== PF3D7_1474500 – Splicing factor 3A subunit 1, putative in Plasmodium falciparum ==

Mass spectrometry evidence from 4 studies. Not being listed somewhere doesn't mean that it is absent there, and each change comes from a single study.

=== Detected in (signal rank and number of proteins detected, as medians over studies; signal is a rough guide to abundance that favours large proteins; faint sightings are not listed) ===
- gametocytes  no. 860 of 4300 (1 study)
- cultured cells (Plasmodium falciparum with Homo sapiens)  no. 790 of 2500 (1 study)
- asexual blood stage (Plasmodium falciparum with Homo sapiens)  no. 1300 of 5900 (1 study)
- cultured cells  no. 1100 of 3800 (2 studies, 1100 to 1200)